Title: RNA-binding protein 42 (RNA-binding motif protein 42) (LDBPK_303130), Leishmania donovani

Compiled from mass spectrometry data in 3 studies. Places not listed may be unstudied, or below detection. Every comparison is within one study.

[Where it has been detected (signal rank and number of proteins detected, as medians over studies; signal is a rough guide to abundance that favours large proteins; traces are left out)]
• cultured cells; rank 240 of 5600 (3 studies, 190 to 270)
• axenic amastigotes; rank 330 of 2500 (1 study)

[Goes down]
• 48 h putrescine starvation vs putrescine-supplemented 0 h, in Leishmania donovani ornithine decarboxylase deletion (del-odc) promastigotes: 1.3x (n=3)